== Scfd1 (Sec1 family domain-containing protein 1), Rattus norvegicus [Q62991] ==

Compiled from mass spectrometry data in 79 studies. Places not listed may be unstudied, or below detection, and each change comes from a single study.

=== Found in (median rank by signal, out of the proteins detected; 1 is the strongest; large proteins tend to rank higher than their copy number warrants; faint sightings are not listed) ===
  spermatocytes — no. 360 of 4300 (1 study)
  spermatids — no. 370 of 4200 (1 study)
  R28 cells — no. 370 of 4200 (1 study)
  Sertoli cells — no. 500 of 4400 (1 study)
  neurointermediate lobe of pituitary — no. 670 of 7400 (2 studies, 630 to 710)
  cardiac fibroblasts — no. 470 of 2800 (1 study)
  prostate — no. 560 of 3900 (1 study)
  INS-1E cells — no. 770 of 6300 (2 studies, 490 to 1100)
  cultured neuronal cells — no. 1100 of 6300 (1 study)
  INS-1 832/13 cells — no. 770 of 3200 (1 study)
  lateral septum — no. 870 of 3800 (1 study)
  astrocytes — no. 900 of 3700 (1 study)
  INS-1 cells — no. 1100 of 5000 (1 study)
  bone marrow mesenchymal stromal cells — no. 1400 of 7300 (1 study)
  submandibular gland — no. 1300 of 4700 (1 study)
  cerebellum molecular layer — no. 1400 of 5100 (1 study)
  heart primordium — no. 1600 of 7200 (1 study)
  ovary — no. 960 of 2400 (1 study)
  RCS cells — no. 1100 of 3400 (1 study)
  heart ventricle — no. 940 of 2100 (1 study)
  cardiomyocyte-neuron co-culture — no. 1000 of 2500 (1 study)
  cerebellar white matter — no. 1500 of 4900 (1 study)
  primitive heart tube — no. 1800 of 7100 (1 study)
  NR8383 macrophages — no. 770 of 1300 (1 study)
  cardiomyocytes — no. 1300 of 3500 (4 studies, 660 to 2600)
  NR8383 cells — no. 1300 of 3700 (2 studies, 730 to 1900)
  left atrium — no. 1700 of 5600 (1 study)
  oligodendrocyte precursor cells — no. 1300 of 3400 (1 study)
  trigeminal ganglion — no. 1600 of 4800 (1 study)
  lung — no. 1700 of 5100 (3 studies, 1600 to 2700)
  right atrium — no. 1900 of 5700 (1 study)
  cortical neurons — no. 1700 of 4700 (1 study)
  thymus — no. 1600 of 3800 (1 study)
  left ventricle — no. 1900 of 5400 (1 study)
  liver — no. 1500 of 3500 (10 studies, middle half 1400 to 1800)
  PC12 cells — no. 1600 of 3600 (3 studies, 1000 to 2600)
  testis — no. 1500 of 3000 (4 studies, 1100 to 1800)
  heart — no. 2100 of 5500 (4 studies, 1700 to 2400)
  cerebral cortex — no. 1800 of 3900 (1 study)
  right ventricle — no. 2100 of 5300 (1 study)
  spinal cord — no. 2300 of 6200 (3 studies, 1100 to 3200)
  heart left ventricle — no. 1800 of 3600 (2 studies, 1300 to 2300)
  atrial cardiomyocytes — no. 2000 of 4400 (1 study)
  cochlea — no. 1400 of 2000 (1 study)
  hippocampus — no. 2200 of 4800 (7 studies, 1400 to 3300)
  kidney tubules — no. 2500 of 5900 (1 study)
  glomerulus — no. 2600 of 6200 (1 study)
  brain — no. 1900 of 3300 (5 studies, 1500 to 4100)
  spleen — no. 1800 of 2600 (1 study)
  frontal cortex — no. 2800 of 5800 (2 studies, 2300 to 3300)
  medial amygdala — no. 2500 of 4500 (1 study)
  nucleus accumbens — no. 3200 of 5900 (2 studies, 2100 to 4300)
  kidney — no. 3100 of 5100 (5 studies, 1800 to 3700)

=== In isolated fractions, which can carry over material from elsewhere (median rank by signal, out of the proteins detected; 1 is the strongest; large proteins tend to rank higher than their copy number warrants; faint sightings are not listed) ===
  INS-1E cells, membranes — no. 530 of 9300 (1 study)
  L6 myoblasts, membranes — no. 610 of 6200 (1 study)
  cardiomyocytes, membranes and myofilaments — no. 430 of 1500 (1 study)
  liver, microsomes — no. 970 of 5400 (1 study)
  INS-1E cells, nucleus — no. 1600 of 9300 (1 study)

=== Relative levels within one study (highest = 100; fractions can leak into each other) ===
  testis 100, lung 53, kidney 39, skeletal muscle 28
  fractions of INS-1E cells: membranes 100, whole 45, nucleus 33, cytoplasm 16

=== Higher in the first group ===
  ATG5 knockout vs wild type, in rat PC12 cells (total cell lysate): 2x (n=3)

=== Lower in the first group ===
  7-day myotubes vs undifferentiated myoblasts, in membrane-enriched fraction of rat L6 myoblast cell line differentiated into myotubes: 1.4x (n=3)

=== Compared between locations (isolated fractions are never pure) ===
  cytoplasm vs total lysate, in Rattus norvegicus INS-1E cells: 3.6x lower (n=3)
  membrane fraction vs total lysate, in Rattus norvegicus INS-1E cells: 1.8x higher (n=3)
  testis vs kidney, in Rattus norvegicus: 2.6x higher (n=4)